## Bacteroides thetaiotaomicron nagB (Glucosamine-6-phosphate deaminase) [Q8A094]

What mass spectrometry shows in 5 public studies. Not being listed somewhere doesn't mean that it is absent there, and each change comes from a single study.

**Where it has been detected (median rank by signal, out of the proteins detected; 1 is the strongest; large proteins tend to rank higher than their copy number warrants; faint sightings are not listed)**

  cultured cells | rank 98 of 1900 (4 studies, 79 to 130)
  cultured cells (Bacteroides thetaiotaomicron with Agathobacter rectalis) | rank 100 of 2000 (1 study)

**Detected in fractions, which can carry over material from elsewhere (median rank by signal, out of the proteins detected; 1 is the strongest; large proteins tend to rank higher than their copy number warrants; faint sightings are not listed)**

  cultured cells, membranes | rank 560 of 3200 (1 study)

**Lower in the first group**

  Bacteroides thetaiotaomicron VPI-5482 cultures in minimal medium | egg-white protein vs glucose as sole carbon source | 1.6-fold (n=3)
  Bacteroides thetaiotaomicron VPI-5482 cultures in minimal medium | mucin vs glucose as sole carbon source | 1.7-fold (n=3)
  Bacteroides thetaiotaomicron VPI-5482 cultures in minimal medium | soy protein vs glucose as sole carbon source | 2-fold (n=3)